# CMK2 Calcium/calmodulin-dependent protein kinase II in Saccharomyces cerevisiae

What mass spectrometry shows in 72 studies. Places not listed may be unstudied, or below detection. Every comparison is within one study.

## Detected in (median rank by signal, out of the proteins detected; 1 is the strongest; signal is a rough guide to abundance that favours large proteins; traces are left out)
- meiotic cells  rank 810 of 2600 (1 study)
- cultured cells  rank 1200 of 3300 (66 studies, middle half 970 to 1400)
- colonies  rank 1200 of 2500 (1 study)

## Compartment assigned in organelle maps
- cytosol  yeast cells

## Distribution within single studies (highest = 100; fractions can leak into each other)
- fractions of cultured cells: 30 kDa filter retentate 100, 50 kDa filter retentate 68, 100 kDa filter retentate 41

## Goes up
- tunicamycin (4 h) vs untreated — wild-type Saccharomyces cerevisiae cells grown in SCD medium — 4× (n=4)
- tunicamycin (2 h) vs untreated — wild-type Saccharomyces cerevisiae cells grown in SCD medium — 1.7× (n=4)
- rpn4 deletion vs wild type, both untreated — wild-type Saccharomyces cerevisiae cells grown in SCD medium — 1.7× (n=4)
- tunicamycin (4 h) vs untreated, in rpn4 deletion cells — wild-type Saccharomyces cerevisiae cells grown in SCD medium — 2.4× (n=4)
- heat stress 37 °C for 30 min vs 25 °C, both with bortezomib — Saccharomyces cerevisiae cells in culture, treated with bortezomib — 1.5× (n=3)
- ups1Δ vs wild type — Saccharomyces cerevisiae cells grown in synthetic complete glucose medium — 1.6× (n=4)
- 42 °C for 60 min vs 25 °C, Hsf1-depleted Msn2/4-deleted cells — Saccharomyces cerevisiae cells — 110× (n=3)
- 37 °C for 60 min vs 25 °C, Hsf1-depleted Msn2/4-deleted cells — Saccharomyces cerevisiae cells — 11× (n=3)
- Hsf1 depletion with Msn2/Msn4 deletion vs wild type, at 37 °C for 60 min — Saccharomyces cerevisiae cells — 6.5× (n=3)
- Hsf1 depletion with Msn2/Msn4 deletion vs wild type, at 42 °C for 60 min — Saccharomyces cerevisiae cells — 12× (n=3); this study has 4 more such comparisons
- rrp6 deletion vs wild type, both naive — Saccharomyces cerevisiae BY4741 rrp6 deletion cells vs Saccharomyces cerevisiae BY4741 wild-type cells — 1.6× (n=4)
- 8 mM DTT (2 h) vs untreated — whole-cell homogenate of Saccharomyces cerevisiae (strain SSY122) cells grown in SCD medium — 11× (n=3)
- 2 ug/ml tunicamycin (3 h) vs untreated — whole-cell homogenate of Saccharomyces cerevisiae (strain SSY122) cells grown in SCD medium — 8× (n=3)
- ethanol vs glucose as carbon source, wild type — Saccharomyces cerevisiae cells — 1.6× (n=4)
- prior heat shock vs no heat shock, 1 h glucose starvation — haploid Saccharomyces cerevisiae cells grown in SCD medium — 1.6× (n=4)
- prior heat shock vs no heat shock, 1 h glucose starvation with antimycin A — haploid Saccharomyces cerevisiae cells grown in SCD medium — 1.5× (n=4)

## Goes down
- 46 °C for 30 min vs 25 °C — soluble fraction of Saccharomyces cerevisiae cultures — 6.8× (n=3)

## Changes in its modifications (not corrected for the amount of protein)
- S443 phosphorylation (P22517): rapamycin for 1 h vs untreated, in npr1 deletion cells — Saccharomyces cerevisiae cells grown in synthetic dextrose complete medium — 1.6× higher (n=3)
- T406 phosphorylation (P22517): starvation vs exponential growth — Saccharomyces cerevisiae BY4741 cells — 3.1× higher (n=2)